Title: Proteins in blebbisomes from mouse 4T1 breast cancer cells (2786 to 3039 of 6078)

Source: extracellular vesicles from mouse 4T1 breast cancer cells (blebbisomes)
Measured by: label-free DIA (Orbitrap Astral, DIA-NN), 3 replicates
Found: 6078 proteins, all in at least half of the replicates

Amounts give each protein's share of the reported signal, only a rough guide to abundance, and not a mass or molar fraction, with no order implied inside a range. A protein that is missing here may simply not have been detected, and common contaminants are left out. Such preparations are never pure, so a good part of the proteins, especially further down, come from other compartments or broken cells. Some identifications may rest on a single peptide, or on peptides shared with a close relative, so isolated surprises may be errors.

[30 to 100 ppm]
Lysosomal cobalamin transporter ABCD4 (Abcd4): annotated in: endoplasmic reticulum and lysosome; Alkaline phosphatase, tissue-nonspecific isozyme (Alpl): annotated in: cell membrane and extracellular vesicle membrane; Ankyrin-3 (Ank3): annotated in: cytoplasm and cytoskeleton; AP-1 complex subunit sigma-1A (Ap1s1): annotated in: Golgi and cytoplasmic vesicle membrane; Actin-related protein 2/3 complex subunit 1A (Arpc1a): annotated in: cytoplasm and cytoskeleton; N-acetyllactosaminide beta-1,3-N-acetylglucosaminyltransferase 2 (B3GNT2): annotated in: Golgi; Chromobox protein homolog 3 (Cbx3): annotated in: nucleus; Coiled-coil domain-containing protein 22 (Ccdc22): annotated in: endosome and cytoplasm; Copper chaperone for superoxide dismutase (Ccs): annotated in: cytoplasm; Chitinase domain-containing protein 1 (Chid1): annotated in: secreted and lysosome; Delta(24)-sterol reductase (Dhcr24): annotated in: endoplasmic reticulum and Golgi; G protein-coupled receptor kinase 6 (Grk6): annotated in: membrane; Huntingtin (Htt): annotated in: cytoplasm and nucleus; Importin-8 (Ipo8): annotated in: cytoplasm and nucleus; T-cell immunomodulatory protein (Itfg1): annotated in: secreted and membrane; Killer cell lectin-like receptor subfamily G member 2 (Klrg2): annotated in: membrane; LETM1 domain-containing protein 1 (Letmd1): annotated in: mitochondrion and nucleus.
Lysophosphatidic acid receptor 1 (Lpar1): annotated in: cell surface and cell membrane; Leucine-rich repeat and calponin homology domain-containing protein 1 (Lrch1): annotated in: cytoplasm; Low-density lipoprotein receptor-related protein 8 (Lrp8): annotated in: cell membrane and secreted; Large subunit GTPase 1 homolog (Lsg1): annotated in: cytoplasm and endoplasmic reticulum; Mitogen-activated protein kinase 3 (Mapk3): annotated in: cytoplasm and nucleus; NADP-dependent malic enzyme (Me1): annotated in: cytoplasm; Methionine aminopeptidase 1 (Metap1): annotated in: cytoplasm; SH2/SH3 adapter protein Nck1 (Nck1): annotated in: cytoplasm and endoplasmic reticulum; Serine/threonine-protein phosphatase 6 regulatory subunit 1 (Ppp6r1): annotated in: cytoplasm; RNA-binding protein 3 (Rbm3): annotated in: nucleus and cytoplasm; E3 ubiquitin-protein ligase RNF13 (Rnf13): annotated in: endoplasmic reticulum and late endosome membrane; Small ribosomal subunit protein eS27-like (Rps27l); Serine--tRNA ligase, mitochondrial (Sars2): annotated in: mitochondrion; Stromal cell-derived factor 2-like protein 1 (Sdf2l1): annotated in: endoplasmic reticulum; Protein SEC13 homolog (Sec13): annotated in: cytoplasmic vesicle and copii-coated vesicle membrane; SEC14-like protein 1 (Sec14l1): annotated in: cytoplasm and Golgi; Protein transport protein Sec23A (Sec23a): annotated in: cytoplasmic vesicle and copii-coated vesicle membrane.
Protein transport protein Sec24A (Sec24a): annotated in: cytoplasmic vesicle and copii-coated vesicle membrane; Solute carrier family 22 member 23 (Slc22a23): annotated in: membrane; Mitoferrin-1 (Slc25a37): annotated in: mitochondrion; Sarcolemmal membrane-associated protein (Slmap): annotated in: cell membrane and sarcolemma; Maspardin (Spg21): annotated in: cytoplasm; Kunitz-type protease inhibitor 1 (Spint1): annotated in: secreted and cytoplasm; CMP-N-acetylneuraminate-beta-galactosamide-alpha-2,3-sialyltransferase 4 (St3gal4): annotated in: Golgi; Signal transducing adapter molecule 1 (Stam): annotated in: cytoplasm and early endosome membrane; Striatin-3 (Strn3): annotated in: cytoplasm and membrane; TNF receptor-associated factor 2 (Traf2): annotated in: cytoplasm; Trafficking protein particle complex subunit 6B (Trappc6b): annotated in: Golgi and endoplasmic reticulum; Thyroid receptor-interacting protein 6 (Trip6): annotated in: cytoplasm and cytoskeleton; Ubiquitin carboxyl-terminal hydrolase 7 (Usp7): annotated in: nucleus and cytoplasm; UDP-glucuronic acid decarboxylase 1 (Uxs1): annotated in: Golgi; Vam6/Vps39-like protein (Vps39): annotated in: cytoplasm and lysosome; WAP four-disulfide core domain protein 2 (Wfdc2): annotated in: secreted; Xaa-Pro aminopeptidase 2 (Xpnpep2): annotated in: cell membrane.

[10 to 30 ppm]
Peroxisomal acyl-coenzyme A oxidase 2 (Acox2): annotated in: peroxisome; ADP-ribosylhydrolase ARH3 (Adprs): annotated in: nucleus and cytoplasm; Alpha-aminoadipic semialdehyde dehydrogenase (Aldh7a1): annotated in: cytoplasm and cytosol; AMP deaminase 3 (Ampd3); Acidic leucine-rich nuclear phosphoprotein 32 family member E (Anp32e): annotated in: cytoplasm and nucleus; AP-3 complex subunit mu-1 (Ap3m1): annotated in: Golgi and cytoplasmic vesicle membrane; DNA repair nuclease/redox regulator APEX1 (Apex1): annotated in: nucleus and nucleolus; Arfaptin-1 (Arfip1): annotated in: Golgi; Rho guanine nucleotide exchange factor 40 (Arhgef40): annotated in: cytoplasm; Armadillo repeat-containing protein 10 (Armc10): annotated in: endoplasmic reticulum and mitochondrion; Arpin (Arpin): annotated in: cell projection and lamellipodium; Argininosuccinate synthase (Ass1): annotated in: cytoplasm and cytosol; Beta-1,3-glucosyltransferase (B3glct): annotated in: endoplasmic reticulum; Beta-1,4-glucuronyltransferase 1 (B4gat1): annotated in: Golgi; Biliverdin reductase A (Blvra): annotated in: cytoplasm and cytosol; BCL2/adenovirus E1B 19 kDa protein-interacting protein 2 (Bnip2): annotated in: cytoplasm and perinuclear region; Transcription factor BTF3 (Btf3): annotated in: cytoplasm and nucleus; Caspase-8 (Casp8): annotated in: cytoplasm and nucleus; Cyclin-Y (Ccny): annotated in: cell membrane; Cyclin-dependent kinase 2 (Cdk2): annotated in: cytoplasm and cytoskeleton; Ceramide synthase 5 (Cers5): annotated in: endoplasmic reticulum; Methylosome subunit pICln (Clns1a): annotated in: cytoplasm and cytosol; CCR4-NOT transcription complex subunit 10 (Cnot10): annotated in: cytoplasm and nucleus; Protein canopy homolog 4 (Cnpy4): annotated in: secreted; COMM domain-containing protein 3 (Commd3): annotated in: cytoplasm and nucleus; Coenzyme Q-binding protein COQ10 homolog B, mitochondrial (Coq10b): annotated in: mitochondrion; 4-hydroxybenzoate polyprenyltransferase, mitochondrial (Coq2): annotated in: mitochondrion; Crk-like protein (Crkl); Cullin-5 (Cul5): annotated in: nucleus; Cytochrome b-245 light chain (Cyba): annotated in: cell membrane.
Ubiquitin carboxyl-terminal hydrolase CYLD (Cyld): annotated in: cytoplasm and perinuclear region; Disheveled-associated activator of morphogenesis 1 (Daam1): annotated in: cytoplasm and cytoskeleton; DENN domain-containing protein 2D (Dennd2d): annotated in: cytoplasm; Dynein axonemal assembly factor 5 (Dnaaf5): annotated in: cytoplasm and cytoplasmic granule; DnaJ homolog subfamily B member 4 (Dnajb4): annotated in: cytoplasm and cell membrane; Deoxyhypusine hydroxylase (Dohh); Protein ECT2 (Ect2): annotated in: nucleus and cytoplasm; Ephrin-B1 (Efnb1): annotated in: cell membrane and membrane raft; Translation initiation factor eIF2B subunit alpha (Eif2b1): annotated in: cytoplasm and cytosol; EARP and GARP complex-interacting protein 1 (Eipr1): annotated in: Golgi; Engulfment and cell motility protein 2 (Elmo2): annotated in: cytoplasm and cytosol; Enolase-phosphatase E1 (Enoph1): annotated in: cytoplasm and nucleus; Ephrin type-A receptor 1 (Epha1): annotated in: cell membrane; Epsin-2 (Epn2): annotated in: cytoplasm; Epidermal growth factor receptor kinase substrate 8 (Eps8): annotated in: cytoplasm and cell cortex; Endoplasmic reticulum-Golgi intermediate compartment protein 2 (Ergic2): annotated in: endoplasmic reticulum and Golgi; Exocyst complex component 6B (Exoc6b); Exocyst complex component 8 (Exoc8): annotated in: cytoplasm and perinuclear region; Oxaloacetate tautomerase FAHD1, mitochondrial (Fahd1): annotated in: mitochondrion and cytoplasm; Oxaloacetate tautomerase Fahd2a, mitochondrial (Fahd2a): annotated in: mitochondrion; Glycosaminoglycan xylosylkinase (Fam20b): annotated in: Golgi; Protein FAM98B (Fam98b): annotated in: nucleus and cytoplasm; Tumor necrosis factor receptor superfamily member 6 (Fas): annotated in: cell membrane and membrane raft; F-box only protein 6 (Fbxo6): annotated in: cytoplasm; FH1/FH2 domain-containing protein 1 (Fhod1): annotated in: cytoplasm and cytosol; Peptidyl-prolyl cis-trans isomerase FKBP8 (Fkbp8): annotated in: mitochondrion; FERM domain-containing protein 4A (Frmd4a): annotated in: cytoplasm and cytoskeleton; Retrovirus-related Env polyprotein from Fv-4 locus (Fv4); H/ACA ribonucleoprotein complex subunit 1 (Gar1): annotated in: nucleus and nucleolus; Glutamyl-tRNA(Gln) amidotransferase subunit C, mitochondrial (Gatc): annotated in: mitochondrion.
Golgi-specific brefeldin A-resistance guanine nucleotide exchange factor 1 (Gbf1): annotated in: Golgi and endoplasmic reticulum; Grancalcin (Gca): annotated in: cytoplasm and cytoplasmic granule membrane; Guided entry of tail-anchored proteins factor 1 (Get1): annotated in: endoplasmic reticulum; Vitamin K-dependent gamma-carboxylase (Ggcx): annotated in: endoplasmic reticulum; Alanine aminotransferase 2 (Gpt2); GTP-binding protein 1 (Gtpbp1): annotated in: cytoplasm; Histone acetyltransferase type B catalytic subunit (Hat1): annotated in: nucleus and mitochondrion; Proheparin-binding EGF-like growth factor (Hbegf): annotated in: secreted and extracellular space; Haloacid dehalogenase-like hydrolase domain-containing protein 3 (Hdhd3); HEAT repeat-containing protein 5A (Heatr5a); Lymphocyte-specific helicase (Hells): annotated in: nucleus; Huntingtin-interacting protein 1 (Hip1): annotated in: cytoplasm and nucleus; Hypoxanthine-guanine phosphoribosyltransferase (Hprt1): annotated in: cytoplasm; Interferon-related developmental regulator 2 (Ifrd2); Insulin-like growth factor 2 mRNA-binding protein 2 (Igf2bp2): annotated in: nucleus and cytoplasm; Inositol polyphosphate 1-phosphatase (Inpp1); Integrin alpha-7 (Itga7): annotated in: membrane; Inositol 1,4,5-trisphosphate-gated calcium channel ITPR1 (Itpr1): annotated in: endoplasmic reticulum and cytoplasmic vesicle; Intersectin-2 (Itsn2): annotated in: cytoplasm; Influenza virus NS1A-binding protein homolog (Ivns1abp): annotated in: cytoplasm and cytoskeleton; BTB/POZ domain-containing adapter for CUL3-mediated RhoA degradation protein 3 (Kctd10): annotated in: nucleus; Dyslexia-associated protein KIAA0319-like protein (Kiaa0319l): annotated in: cytoplasmic granule membrane and Golgi; Endoribonuclease LACTB2 (Lactb2): annotated in: mitochondrion; Lysosomal-trafficking regulator (Lyst): annotated in: cytoplasm; Dual specificity mitogen-activated protein kinase kinase 3 (Map2k3); Membrane-bound acylglycerophosphatidylinositol O-acyltransferase MBOAT7 (Mboat7): annotated in: endoplasmic reticulum; Mini-chromosome maintenance complex-binding protein (Mcmbp): annotated in: nucleus; Protein-L-histidine N-pros-methyltransferase (Mettl9): annotated in: endoplasmic reticulum and mitochondrion; Calcium uptake protein 3, mitochondrial (Micu3): annotated in: mitochondrion; Corrinoid adenosyltransferase MMAB (Mmab): annotated in: mitochondrion.
MMS19 nucleotide excision repair protein homolog (Mms19): annotated in: nucleus and cytoplasm; Mortality factor 4-like protein 2 (Morf4l2): annotated in: nucleus; Myosin phosphatase Rho-interacting protein (Mprip): annotated in: cytoplasm and cytoskeleton; Large ribosomal subunit protein mL42 (Mrpl42): annotated in: mitochondrion; Large ribosomal subunit protein mL54 (Mrpl54): annotated in: mitochondrion; DNA mismatch repair protein Msh2 (Msh2): annotated in: nucleus and chromosome; DNA mismatch repair protein Msh6 (Msh6): annotated in: nucleus and chromosome; 5-taurinomethyluridine-[tRNA] synthase subunit MTO1, mitochondrial (Mto1): annotated in: mitochondrion; RNA cytidine acetyltransferase (Nat10): annotated in: nucleus and nucleolus; Nuclear cap-binding protein subunit 1 (Ncbp1): annotated in: nucleus and cytoplasm; Nuclear distribution protein nudE homolog 1 (Nde1): annotated in: cytoplasm and cytoskeleton; NEDD4 family-interacting protein 2 (Ndfip2): annotated in: endosome membrane and Golgi; Nectin-1 (Nectin1): annotated in: cell membrane and cell junction; Na(+)/H(+) exchange regulatory cofactor NHE-RF2 (Nherf2): annotated in: endomembrane system and nucleus; Ninein (Nin): annotated in: cytoplasm and cytoskeleton; NIPA-like protein 2 (Nipal2): annotated in: membrane; NLR family member X1 (Nlrx1): annotated in: mitochondrion; NAD(P)H pyrophosphatase NUDT13, mitochondrial (Nudt13): annotated in: mitochondrion; Oxysterol-binding protein-related protein 3 (Osbpl3): annotated in: endoplasmic reticulum and cytoplasm; OTU domain-containing protein 4 (Otud4): annotated in: cytoplasm and nucleus; P2X purinoceptor 4 (P2rx4): annotated in: cell membrane and lysosome; Polyadenylate-binding protein-interacting protein 1 (Paip1): annotated in: cytoplasm; Probable proline--tRNA ligase, mitochondrial (Pars2): annotated in: mitochondrion; 3-phosphoinositide-dependent protein kinase 1 (Pdpk1): annotated in: cytoplasm and nucleus; All trans-polyprenyl-diphosphate synthase PDSS2 (Pdss2): annotated in: mitochondrion; Pyridoxal-dependent decarboxylase domain-containing protein 1 (Pdxdc1); Peroxisomal membrane protein PEX13 (Pex13): annotated in: peroxisome; PHD finger-like domain-containing protein 5A (Phf5a): annotated in: nucleus; 1-phosphatidylinositol 4,5-bisphosphate phosphodiesterase gamma-2 (Plcg2): annotated in: membrane raft; GDP-fucose protein O-fucosyltransferase 1 (Pofut1): annotated in: endoplasmic reticulum.
Retrovirus-related Pol polyprotein (Pol); DNA-directed RNA polymerases I and III subunit RPAC1 (Polr1c): annotated in: nucleus and cytoplasm; Protein O-mannosyl-transferase 1 (Pomt1): annotated in: endoplasmic reticulum; Protein-serine O-palmitoleoyltransferase porcupine (Porcn): annotated in: endoplasmic reticulum; Liprin-beta-1 (Ppfibp1): annotated in: cytoplasm and cell cortex; Protein phosphatase 1 regulatory subunit 12A (Ppp1r12a): annotated in: cytoplasm and cytoskeleton; Phostensin (Ppp1r18): annotated in: cytoplasm and cytoskeleton; Calcineurin subunit B type 1 (Ppp3r1): annotated in: cytoplasm and cytosol; cAMP-dependent protein kinase catalytic subunit beta (Prkacb): annotated in: cytoplasm and cell membrane; Mitochondrial ribonuclease P catalytic subunit (Prorp): annotated in: mitochondrion; Brain-specific serine protease 4 (Prss22); Proteasome activator complex subunit 4 (Psme4): annotated in: cytoplasm and cytosol; Proteasome assembly chaperone 2 (Psmg2): annotated in: nucleus; Phosphatidylserine synthase 1 (Ptdss1): annotated in: endoplasmic reticulum; Receptor-type tyrosine-protein phosphatase mu (Ptprm): annotated in: cell membrane; Ral GTPase-activating protein subunit beta (Ralgapb); Ras GTPase-activating protein 2 (Rasa2): annotated in: cell membrane; CAAX prenyl protease 2 (Rce1): annotated in: endoplasmic reticulum; Retinol dehydrogenase 10 (Rdh10): annotated in: microsome membrane and endoplasmic reticulum; 2-iminobutanoate/2-iminopropanoate deaminase (Rida): annotated in: cytoplasm and nucleus; RNA-binding protein Ro60 (RO60): annotated in: cytoplasm; Small ribosomal subunit protein eS26 (Rps26): annotated in: cytoplasm and cytosol; RRP12-like protein (Rrp12): annotated in: nucleus and nucleolus; SR-related and CTD-associated factor 4 (Scaf4): annotated in: nucleus; Protein SCO2 homolog, mitochondrial (Sco2): annotated in: mitochondrion; Syndecan-2 (Sdc2): annotated in: membrane; Selenide, water dikinase 1 (Sephs1): annotated in: cell membrane and nucleus; Glia-derived nexin (Serpine2): annotated in: secreted and extracellular space; Splicing factor 3B subunit 4 (Sf3b4): annotated in: nucleus; SH3 domain-binding protein 4 (Sh3bp4): annotated in: membrane and clathrin-coated pit.
SH3 and PX domain-containing protein 2B (Sh3pxd2b): annotated in: cytoplasm and cell projection; SHC-transforming protein 1 (Shc1): annotated in: cytoplasm and cell junction; Sickle tail protein (Skt): annotated in: cytoplasm and cytoskeleton; Solute carrier family 12 member 6 (Slc12a6): annotated in: cell membrane and basolateral cell membrane; Solute carrier family 23 member 2 (Slc23a2): annotated in: cell membrane; Solute carrier family 25 member 16 (Slc25a16): annotated in: mitochondrion; Long-chain fatty acid transport protein 4 (Slc27a4): annotated in: endoplasmic reticulum; Protein SLC31A2 (Slc31a2): annotated in: membrane and cytoplasmic vesicle membrane; Solute carrier family 38 member 10 (Slc38a10): annotated in: membrane; Sodium- and chloride-dependent creatine transporter 1 (Slc6a8): annotated in: cell membrane and apical cell membrane; Sodium/hydrogen exchanger 1 (Slc9a1): annotated in: cell membrane and basolateral cell membrane; SWI/SNF-related matrix-associated actin-dependent regulator of chromatin subfamily A member 4 (Smarca4): annotated in: nucleus; Vacuolar-sorting protein SNF8 (Snf8): annotated in: cytoplasm and endosome membrane; U1 small nuclear ribonucleoprotein 70 kDa (Snrnp70): annotated in: nucleus and nucleoplasm; U2 small nuclear ribonucleoprotein A' (Snrpa1): annotated in: nucleus; Small nuclear ribonucleoprotein E (Snrpe): annotated in: cytoplasm and cytosol; Signal recognition particle 9 kDa protein (Srp9): annotated in: cytoplasm; Serine/arginine-rich splicing factor 1 (Srsf1): annotated in: cytoplasm and nucleus; START domain-containing protein 10 (Stard10): annotated in: cell projection and cilium; Signal transducer and transcription activator 6 (Stat6): annotated in: cytoplasm and nucleus; Serine/threonine-protein kinase 38 (Stk38): annotated in: nucleus and cytoplasm; Syntaxin-binding protein 1 (Stxbp1): annotated in: cytoplasm and cytosol; SUN domain-containing protein 2 (Sun2): annotated in: nucleus and endosome membrane; FACT complex subunit SPT16 (Supt16h): annotated in: nucleus and chromosome; Supervillin (Svil): annotated in: cell membrane and cytoplasm; Antigen peptide transporter 2 (Tap2): annotated in: endoplasmic reticulum; Tubulin-specific chaperone D (Tbcd): annotated in: cell junction and tight junction; Probable tRNA(His) guanylyltransferase (Thg1l): annotated in: cytoplasm and mitochondrion; THO complex subunit 7 homolog (Thoc7): annotated in: cytoplasm and nucleus; tRNA (guanine(6)-N(2))-methyltransferase THUMP3 (Thumpd3): annotated in: cytoplasm.
Complex I assembly factor TMEM126B, mitochondrial (Tmem126b): annotated in: mitochondrion; Transmembrane protein 161B (Tmem161b): annotated in: cell membrane; Transmembrane protein 40 (Tmem40): annotated in: membrane; Transmembrane protein 50B (Tmem50b): annotated in: endoplasmic reticulum and Golgi; Transmembrane protein 59 (Tmem59): annotated in: late endosome membrane and lysosome; TOM1-like protein 2 (Tom1l2); DNA topoisomerase 1 (Top1): annotated in: nucleus and nucleolus; Trafficking protein particle complex subunit 5 (Trappc5): annotated in: Golgi and endoplasmic reticulum; E3 ubiquitin/ISG15 ligase TRIM25 (Trim25): annotated in: cytoplasm and stress granule; E3 ubiquitin-protein ligase TRIM47 (Trim47): annotated in: cytoplasm and nucleus; Tetraspanin-15 (Tspan15): annotated in: cell membrane and late endosome membrane; Tubulin beta-1 chain (Tubb1): annotated in: cytoplasm and cytoskeleton; Gamma-tubulin complex component 3 (Tubgcp3): annotated in: cytoplasm and cytoskeleton; Gamma-tubulin complex component 4 (Tubgcp4): annotated in: cytoplasm and cytoskeleton; Twinfilin-2 (Twf2): annotated in: cytoplasm and cytoskeleton; Ubiquitin-conjugating enzyme E2 Q1 (Ube2q1): annotated in: nucleus and cell projection; Ubiquitin-like protein 4A (Ubl4a): annotated in: cytoplasm and cytosol; Netrin receptor UNC5B (Unc5b): annotated in: cell membrane and membrane raft; Vasodilator-stimulated phosphoprotein (Vasp): annotated in: cytoplasm and cytoskeleton; Vacuolar protein-sorting-associated protein 36 (Vps36): annotated in: cytoplasm and endosome; Vacuolar protein sorting-associated protein 37C (Vps37c): annotated in: late endosome membrane; Serine/threonine-protein kinase WNK1 (Wnk1): annotated in: cytoplasm and nucleus; NEDD4-like E3 ubiquitin-protein ligase WWP2 (Wwp2): annotated in: nucleus.